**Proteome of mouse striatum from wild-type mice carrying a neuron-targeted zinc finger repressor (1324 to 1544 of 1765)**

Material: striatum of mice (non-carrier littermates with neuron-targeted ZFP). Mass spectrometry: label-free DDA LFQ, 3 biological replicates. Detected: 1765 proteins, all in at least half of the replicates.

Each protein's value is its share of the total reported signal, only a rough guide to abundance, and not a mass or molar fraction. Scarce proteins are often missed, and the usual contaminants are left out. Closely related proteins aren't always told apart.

| rank | symbol | accession | name | share (ppm) |
| --- | --- | --- | --- | --- |
| 1324 | Sh3glb1 | Q9JK48 | Endophilin-B1 | 78 |
| 1325 | Psmb4 | P99026 | Proteasome subunit beta type-4 | 78 |
| 1326 | Wdr47 | Q8CGF6 | WD repeat-containing protein 47 | 78 |
| 1327 | Atox1 | O08997 | Copper transport protein ATOX1 | 78 |
| 1328 | Skp1 | Q9WTX5 | S-phase kinase-associated protein 1 | 78 |
| 1329 | Cspg5 | Q71M36 | Chondroitin sulfate proteoglycan 5 | 78 |
| 1330 | Aldh4a1 | Q8CHT0 | Delta-1-pyrroline-5-carboxylate dehydrogenase, mitochondrial | 78 |
| 1331 | Slc2a3 | P32037 | Solute carrier family 2, facilitated glucose transporter member 3 | 77 |
| 1332 | Kif3b | Q61771 | Kinesin-like protein KIF3B | 77 |
| 1333 | Relch | Q148V7 | RAB11-binding protein RELCH | 77 |
| 1334 | Prkcsh | O08795 | Glucosidase 2 subunit beta | 77 |
| 1335 | Psmd5 | Q8BJY1 | 26S proteasome non-ATPase regulatory subunit 5 | 77 |
| 1336 | Calcoco1 | Q8CGU1 | Calcium-binding and coiled-coil domain-containing protein 1 | 77 |
| 1337 | Rgs9 | O54828 | Regulator of G-protein signaling 9 | 77 |
| 1338 | Slc8a1 | P70414 | Sodium/calcium exchanger 1 | 77 |
| 1339 | Madd | Q80U28 | MAP kinase-activating death domain protein | 77 |
| 1340 | Capza1 | P47753 | F-actin-capping protein subunit alpha-1 | 77 |
| 1341 | Ppp1r12a | Q9DBR7 | Protein phosphatase 1 regulatory subunit 12A | 76 |
| 1342 | Chmp4b | Q9D8B3 | Charged multivesicular body protein 4b | 76 |
| 1343 | Jph3 | Q9ET77 | Junctophilin-3 | 76 |
| 1344 | Clip1 | Q922J3 | CAP-Gly domain-containing linker protein 1 | 76 |
| 1345 | Frrs1l | B1AXV0 | DOMON domain-containing protein FRRS1L | 76 |
| 1346 | Exoc8 | Q6PGF7 | Exocyst complex component 8 | 76 |
| 1347 | Srsf5 | O35326 | Serine/arginine-rich splicing factor 5 | 76 |
| 1348 | Trio | Q0KL02 | Triple functional domain protein | 76 |
| 1349 | Mark2 | Q05512 | Serine/threonine-protein kinase MARK2 | 76 |
| 1350 | Rangap1 | P46061 | Ran GTPase-activating protein 1 | 75 |
| 1351 | Ppib | P24369 | Peptidyl-prolyl cis-trans isomerase B | 75 |
| 1352 | Mtx2 | O88441 | Metaxin-2 | 75 |
| 1353 | Nlgn3 | Q8BYM5 | Neuroligin-3 | 75 |
| 1354 | Wdr48 | Q8BH57 | WD repeat-containing protein 48 | 75 |
| 1355 | Usp7 | Q6A4J8 | Ubiquitin carboxyl-terminal hydrolase 7 | 75 |
| 1356 | Dhrs1 | Q99L04 | Dehydrogenase/reductase SDR family member 1 | 75 |
| 1357 | Gga1 | Q8R0H9 | ADP-ribosylation factor-binding protein GGA1 | 74 |
| 1358 | Farsa | Q8C0C7 | Phenylalanine--tRNA ligase alpha subunit | 74 |
| 1359 | Chmp5 | Q9D7S9 | Charged multivesicular body protein 5 | 74 |
| 1360 | Irgq | Q8VIM9 | Immunity-related GTPase family Q protein | 74 |
| 1361 | Eps15l1 | Q60902 | Epidermal growth factor receptor substrate 15-like 1 | 73 |
| 1362 | Clasp1 | Q80TV8 | CLIP-associating protein 1 | 73 |
| 1363 | Ppm1e | Q80TL0 | Protein phosphatase 1E | 73 |
| 1364 | Gstz1 | Q9WVL0 | Maleylacetoacetate isomerase | 73 |
| 1365 | Pitpnc1 | Q8K4R4 | Cytoplasmic phosphatidylinositol transfer protein 1 | 73 |
| 1366 | Snph | Q80U23 | Syntaphilin | 73 |
| 1367 | Snrnp70 | Q62376 | U1 small nuclear ribonucleoprotein 70 kDa | 73 |
| 1368 | Smarcc2 | Q6PDG5 | SWI/SNF complex subunit SMARCC2 | 73 |
| 1369 | Denr | Q9CQJ6 | Density-regulated protein | 73 |
| 1370 | Mrtfb | P59759 | Myocardin-related transcription factor B | 73 |
| 1371 | Spag9 | Q58A65 | C-Jun-amino-terminal kinase-interacting protein 4 | 72 |
| 1372 | Mpi | Q924M7 | Mannose-6-phosphate isomerase | 72 |
| 1373 | Hycc2 | Q8C729 | Hyccin 2 | 72 |
| 1374 | Rap1gap | A2ALS5 | Rap1 GTPase-activating protein 1 | 72 |
| 1375 | Arcn1 | Q5XJY5 | Coatomer subunit delta | 72 |
| 1376 | Acp1 | Q9D358 | Low molecular weight phosphotyrosine protein phosphatase | 72 |
| 1377 | Txnrd1 | Q9JMH6 | Thioredoxin reductase 1, cytoplasmic | 72 |
| 1378 | Hexb | P20060 | Beta-hexosaminidase subunit beta | 72 |
| 1379 | Sez6l2 | Q4V9Z5 | Seizure 6-like protein 2 | 72 |
| 1380 | Rgs6 | Q9Z2H2 | Regulator of G-protein signaling 6 | 71 |
| 1381 | Oat | P29758 | Ornithine aminotransferase, mitochondrial | 71 |
| 1382 | Tpd52 | Q62393 | Tumor protein D52 | 71 |
| 1383 | Mat2b | Q99LB6 | Methionine adenosyltransferase 2 subunit beta | 71 |
| 1384 | Fkbp2 | P45878 | Peptidyl-prolyl cis-trans isomerase FKBP2 | 70 |
| 1385 | Pgam2 | O70250 | Phosphoglycerate mutase 2 | 70 |
| 1386 | Pip4k2c | Q91XU3 | Phosphatidylinositol 5-phosphate 4-kinase type-2 gamma | 70 |
| 1387 | Alad | P10518 | Delta-aminolevulinic acid dehydratase | 70 |
| 1388 | Tmod1 | P49813 | Tropomodulin-1 | 70 |
| 1389 | Psmc4 | P54775 | 26S proteasome regulatory subunit 6B | 70 |
| 1390 | Dnajb1 | Q9QYJ3 | DnaJ homolog subfamily B member 1 | 70 |
| 1391 | Nudcd3 | Q8R1N4 | NudC domain-containing protein 3 | 70 |
| 1392 | Pycr3 | Q9DCC4 | Pyrroline-5-carboxylate reductase 3 | 70 |
| 1393 | Macrod2 | Q3UYG8 | ADP-ribose glycohydrolase MACROD2 | 70 |
| 1394 | Fn3krp | Q8K274 | Ketosamine-3-kinase | 70 |
| 1395 | Abhd10 | Q6PE15 | Palmitoyl-protein thioesterase ABHD10, mitochondrial | 70 |
| 1396 | Huwe1 | Q7TMY8 | E3 ubiquitin-protein ligase HUWE1 | 70 |
| 1397 | Pfdn2 | O70591 | Prefoldin subunit 2 | 70 |
| 1398 | Srrm2 | Q8BTI8 | Serine/arginine repetitive matrix protein 2 | 69 |
| 1399 | Psmd9 | Q9CR00 | 26S proteasome non-ATPase regulatory subunit 9 | 69 |
| 1400 | Hdgf | P51859 | Hepatoma-derived growth factor | 69 |
| 1401 | Rdx | P26043 | Radixin | 69 |
| 1402 | Arhgef7 | Q9ES28 | Rho guanine nucleotide exchange factor 7 | 69 |
| 1403 | Gltp | Q9JL62 | Glycolipid transfer protein | 69 |
| 1404 | Srm | Q64674 | Spermidine synthase | 68 |
| 1405 | Asap1 | Q9QWY8 | Arf-GAP with SH3 domain, ANK repeat and PH domain-containing protein 1 | 68 |
| 1406 | Fech | P22315 | Ferrochelatase, mitochondrial | 68 |
| 1407 | Lnpk | Q7TQ95 | Endoplasmic reticulum junction formation protein lunapark | 68 |
| 1408 | Fahd1 | Q8R0F8 | Oxaloacetate tautomerase FAHD1, mitochondrial | 68 |
| 1409 | Ahcyl2 | Q68FL4 | Putative adenosylhomocysteinase 3 | 68 |
| 1410 | Rap1gap2 | Q5SVL6 | Rap1 GTPase-activating protein 2 | 68 |
| 1411 | Snx3 | O70492 | Sorting nexin-3 | 68 |
| 1412 | Klc2 | O88448 | Kinesin light chain 2 | 68 |
| 1413 | Gnas | P63094 | Guanine nucleotide-binding protein G(s) subunit alpha isoforms short | 67 |
| 1414 | Rnpep | Q8VCT3 | Aminopeptidase B | 67 |
| 1415 | Ubqln2 | Q9QZM0 | Ubiquilin-2 | 67 |
| 1416 | Pa2g4 | P50580 | Proliferation-associated protein 2G4 | 67 |
| 1417 | Usp14 | Q9JMA1 | Ubiquitin carboxyl-terminal hydrolase 14 | 67 |
| 1418 | Ptma | P26350 | Prothymosin alpha | 66 |
| 1419 | Slc25a23 | Q6GQS1 | Mitochondrial adenyl nucleotide antiporter SLC25A23 | 66 |
| 1420 | Plcl1 | Q3USB7 | Inactive phospholipase C-like protein 1 | 66 |
| 1421 | Emd | O08579 | Emerin | 66 |
| 1422 | Vbp1 | P61759 | Prefoldin subunit 3 | 66 |
| 1423 | App | P12023 | Amyloid-beta precursor protein | 65 |
| 1424 | Gsk3a | Q2NL51 | Glycogen synthase kinase-3 alpha | 65 |
| 1425 | Por | P37040 | NADPH--cytochrome P450 reductase | 65 |
| 1426 | Akap7 | O55074 | A-kinase anchor protein 7 isoform alpha | 65 |
| 1427 | Rap2a | Q80ZJ1 | Ras-related protein Rap-2a | 65 |
| 1428 | Ppp1r1a | Q9ERT9 | Protein phosphatase 1 regulatory subunit 1A | 65 |
| 1429 | Nop58 | Q6DFW4 | Nucleolar protein 58 | 65 |
| 1430 | Prps1 | Q9D7G0 | Ribose-phosphate pyrophosphokinase 1 | 65 |
| 1431 | Nudt21 | Q9CQF3 | Cleavage and polyadenylation specificity factor subunit 5 | 65 |
| 1432 | Camsap3 | Q80VC9 | Calmodulin-regulated spectrin-associated protein 3 | 64 |
| 1433 | Ak5 | Q920P5 | Adenylate kinase isoenzyme 5 | 64 |
| 1434 | Rbm14 | Q8C2Q3 | RNA-binding protein 14 | 64 |
| 1435 | Ptprs | B0V2N1 | Receptor-type tyrosine-protein phosphatase S | 64 |
| 1436 | Rab5c | P35278 | Ras-related protein Rab-5C | 64 |
| 1437 | Exoc7 | O35250 | Exocyst complex component 7 | 64 |
| 1438 | Tanc2 | A2A690 | Protein TANC2 | 64 |
| 1439 | Actr1a | P61164 | Alpha-centractin | 64 |
| 1440 | Cep170 | Q6A065 | Centrosomal protein of 170 kDa | 64 |
| 1441 | Uba2 | Q9Z1F9 | SUMO-activating enzyme subunit 2 | 64 |
| 1442 | Dpp10 | Q6NXK7 | Inactive dipeptidyl peptidase 10 | 63 |
| 1443 | Caprin1 | Q60865 | Caprin-1 | 63 |
| 1444 | Bclaf1 | Q8K019 | Bcl-2-associated transcription factor 1 | 63 |
| 1445 | Dgkz | Q80UP3 | Diacylglycerol kinase zeta | 63 |
| 1446 | Mark1 | Q8VHJ5 | Serine/threonine-protein kinase MARK1 | 63 |
| 1447 | Apba2 | P98084 | Amyloid-beta A4 precursor protein-binding family A member 2 | 63 |
| 1448 | Csnk1d | Q9DC28 | Casein kinase I isoform delta | 63 |
| 1449 | Mrpl12 | Q9DB15 | Large ribosomal subunit protein bL12m | 63 |
| 1450 | Timm29 | Q8BGX2 | Mitochondrial import inner membrane translocase subunit Tim29 | 62 |
| 1451 | Dusp3 | Q9D7X3 | Dual specificity protein phosphatase 3 | 62 |
| 1452 | Cnksr2 | Q80YA9 | Connector enhancer of kinase suppressor of ras 2 | 62 |
| 1453 | Eif3c | Q8R1B4 | Eukaryotic translation initiation factor 3 subunit C | 62 |
| 1454 | Ccdc177 | Q3UHB8 | Coiled-coil domain-containing protein 177 | 62 |
| 1455 | Pdpk1 | Q9Z2A0 | 3-phosphoinositide-dependent protein kinase 1 | 62 |
| 1456 | Ctnna1 | P26231 | Catenin alpha-1 | 62 |
| 1457 | Napa | Q9DB05 | Alpha-soluble NSF attachment protein | 61 |
| 1458 | Abhd12 | Q99LR1 | Lysophosphatidylserine lipase ABHD12 | 61 |
| 1459 | Lmnb2 | P21619 | Lamin-B2 | 61 |
| 1460 | Pitrm1 | Q8K411 | Presequence protease, mitochondrial | 61 |
| 1461 | H1-2 | P15864 | Histone H1.2 | 61 |
| 1462 | Lypla2 | Q9WTL7 | Acyl-protein thioesterase 2 | 61 |
| 1463 | Acad9 | Q8JZN5 | Complex I assembly factor ACAD9, mitochondrial | 61 |
| 1464 | Slc27a4 | Q91VE0 | Long-chain fatty acid transport protein 4 | 61 |
| 1465 | Khdrbs3 | Q9R226 | KH domain-containing, RNA-binding, signal transduction-associated protein 3 | 61 |
| 1466 | Copz1 | P61924 | Coatomer subunit zeta-1 | 61 |
| 1467 | Pafah1b3 | Q61205 | Platelet-activating factor acetylhydrolase IB subunit alpha1 | 61 |
| 1468 | Plxna4 | Q80UG2 | Plexin-A4 | 61 |
| 1469 | Itpr1 | P11881 | Inositol 1,4,5-trisphosphate-gated calcium channel ITPR1 | 60 |
| 1470 | Cul5 | Q9D5V5 | Cullin-5 | 60 |
| 1471 | Bles03 | Q8VD62 | UPF0696 protein C11orf68 homolog | 60 |
| 1472 | Cbx5 | Q61686 | Chromobox protein homolog 5 | 60 |
| 1473 | Rab11fip5 | Q8R361 | Rab11 family-interacting protein 5 | 60 |
| 1474 | FAM120A | Q6A0A9 | Constitutive coactivator of PPAR-gamma-like protein 1 | 59 |
| 1475 | Gspt1/Gspt2 | Q8R050 | Eukaryotic peptide chain release factor GTP-binding subunit ERF3A | 59 |
| 1476 | Hcn2 | O88703 | Potassium/sodium hyperpolarization-activated cyclic nucleotide-gated channel 2 | 59 |
| 1477 | Unc13a | Q4KUS2 | Protein unc-13 homolog A | 59 |
| 1478 | Atad3a | Q925I1 | ATPase family AAA domain-containing protein 3A | 59 |
| 1479 | Wasf3 | Q8VHI6 | Actin-binding protein WASF3 | 59 |
| 1480 | Fubp1 | Q91WJ8 | Far upstream element-binding protein 1 | 59 |
| 1481 | Gpt | Q8QZR5 | Alanine aminotransferase 1 | 58 |
| 1482 | Kpna4 | O35343 | Importin subunit alpha-3 | 58 |
| 1483 | Aspscr1 | Q8VBT9 | Tether containing UBX domain for GLUT4 | 58 |
| 1484 | Pmm1 | O35621 | Phosphomannomutase 1 | 58 |
| 1485 | Afdn | Q9QZQ1 | Afadin | 58 |
| 1486 | Nrxn3 | Q6P9K9 | Neurexin-3 | 57 |
| 1487 | Cacna1b | O55017 | Voltage-dependent N-type calcium channel subunit alpha-1B | 57 |
| 1488 | Ak2 | Q9WTP6 | Adenylate kinase 2, mitochondrial | 57 |
| 1489 | Gk | Q64516 | Glycerol kinase | 57 |
| 1490 | Scrn3 | Q3TMH2 | Secernin-3 | 57 |
| 1491 | Oga | Q9EQQ9 | Protein O-GlcNAcase | 57 |
| 1492 | Sord | Q64442 | Sorbitol dehydrogenase | 57 |
| 1493 | Srgap2 | Q91Z67 | SLIT-ROBO Rho GTPase-activating protein 2 | 57 |
| 1494 | Nceh1 | Q8BLF1 | Neutral cholesterol ester hydrolase 1 | 57 |
| 1495 | Llgl1 | Q80Y17 | Lethal(2) giant larvae protein homolog 1 | 57 |
| 1496 | Rnh1 | Q91VI7 | Ribonuclease inhibitor | 56 |
| 1497 | Pls3 | Q99K51 | Plastin-3 | 56 |
| 1498 | Acad8 | Q9D7B6 | Isobutyryl-CoA dehydrogenase, mitochondrial | 56 |
| 1499 | Gfra2 | O08842 | GDNF family receptor alpha-2 | 56 |
| 1500 | Camsap2 | Q8C1B1 | Calmodulin-regulated spectrin-associated protein 2 | 56 |
| 1501 | Amer2 | Q8CCJ4 | APC membrane recruitment protein 2 | 56 |
| 1502 | Timm50 | Q9D880 | Mitochondrial import inner membrane translocase subunit TIM50 | 56 |
| 1503 | Cd47 | Q61735 | Leukocyte surface antigen CD47 | 55 |
| 1504 | Grk2 | Q99MK8 | Beta-adrenergic receptor kinase 1 | 55 |
| 1505 | Tspan7 | Q62283 | Tetraspanin-7 | 55 |
| 1506 | Rem2 | Q8VEL9 | GTP-binding protein REM 2 | 55 |
| 1507 | Rimbp2 | Q80U40 | RIMS-binding protein 2 | 55 |
| 1508 | Carmil2 | Q3V3V9 | Capping protein, Arp2/3 and myosin-I linker protein 2 | 54 |
| 1509 | Snap47 | Q8R570 | Synaptosomal-associated protein 47 | 54 |
| 1510 | Wbp2 | P97765 | WW domain-binding protein 2 | 54 |
| 1511 | Crat | P47934 | Carnitine O-acetyltransferase | 54 |
| 1512 | Ctnnd1 | P30999 | Catenin delta-1 | 54 |
| 1513 | Lancl2 | Q9JJK2 | LanC-like protein 2 | 54 |
| 1514 | Hspa1a/Hspa1b | Q61696 | Heat shock 70 kDa protein 1A | 54 |
| 1515 | Astn1 | Q61137 | Astrotactin-1 | 54 |
| 1516 | Abcf2 | Q99LE6 | ATP-binding cassette sub-family F member 2 | 54 |
| 1517 | Hsd17b8 | P50171 | (3R)-3-hydroxyacyl-CoA dehydrogenase | 54 |
| 1518 | Ap1m1 | P35585 | AP-1 complex subunit mu-1 | 53 |
| 1519 | Sms | P97355 | Spermine synthase | 53 |
| 1520 | Bcat1 | P24288 | Branched-chain-amino-acid aminotransferase, cytosolic | 53 |
| 1521 | Glrx5 | Q80Y14 | Glutaredoxin-related protein 5, mitochondrial | 53 |
| 1522 | Rab8a | P55258 | Ras-related protein Rab-8A | 53 |
| 1523 | Slc2a13 | Q3UHK1 | Proton myo-inositol cotransporter | 52 |
| 1524 | Stx7 | O70439 | Syntaxin-7 | 52 |
| 1525 | Acan | Q61282 | Aggrecan core protein | 52 |
| 1526 | Dnal1 | Q05A62 | Dynein axonemal light chain 1 | 52 |
| 1527 | Slmap | Q3URD3 | Sarcolemmal membrane-associated protein | 52 |
| 1528 | Pdk3 | Q922H2 | [Pyruvate dehydrogenase (acetyl-transferring)] kinase isozyme 3, mitochondrial | 52 |
| 1529 | Efr3b | Q6ZQ18 | Protein EFR3 homolog B | 52 |
| 1530 | Mrpl15 | Q9CPR5 | Large ribosomal subunit protein uL15m | 52 |
| 1531 | Osbpl8 | B9EJ86 | Oxysterol-binding protein-related protein 8 | 51 |
| 1532 | Timm44 | O35857 | Mitochondrial import inner membrane translocase subunit TIM44 | 51 |
| 1533 | Hcfc1 | Q61191 | Host cell factor 1 | 51 |
| 1534 | Cse1l | Q9ERK4 | Exportin-2 | 51 |
| 1535 | Pfdn1 | Q9CWM4 | Prefoldin subunit 1 | 51 |
| 1536 | Cyfip1 | Q7TMB8 | Cytoplasmic FMR1-interacting protein 1 | 51 |
| 1537 | Rab18 | P35293 | Ras-related protein Rab-18 | 51 |
| 1538 | Mcu | Q3UMR5 | Calcium uniporter protein, mitochondrial | 51 |
| 1539 | Kif1a | P33173 | Kinesin-like protein KIF1A | 51 |
| 1540 | Fam120c | Q8C3F2 | Constitutive coactivator of PPAR-gamma-like protein 2 | 50 |
| 1541 | Eif2s3x | Q9Z0N1 | Eukaryotic translation initiation factor 2 subunit 3, X-linked | 50 |
| 1542 | Agk | Q9ESW4 | Acylglycerol kinase, mitochondrial | 50 |
| 1543 | Adgrb3 | Q80ZF8 | Adhesion G protein-coupled receptor B3 | 50 |
| 1544 | Cfap36 | Q8C6E0 | Cilia- and flagella-associated protein 36 | 50 |